NFIB Nuclear factor 1 in Cavia porcellus [A0A286XJ06]

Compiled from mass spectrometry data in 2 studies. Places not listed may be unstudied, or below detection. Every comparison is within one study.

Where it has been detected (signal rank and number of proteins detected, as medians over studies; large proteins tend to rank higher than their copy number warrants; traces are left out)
sclera [#1800 of 6100 (1 study)]
choroid [#3600 of 6700 (1 study)]

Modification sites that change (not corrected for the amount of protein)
S264 phosphorylation (XP_013010505.1): SB p38 inhibitor treatment vs no inhibitor, both in aortic constriction plus isoproterenol heart failure — left ventricle free wall of guinea pig hearts — 1.5× lower (n=4)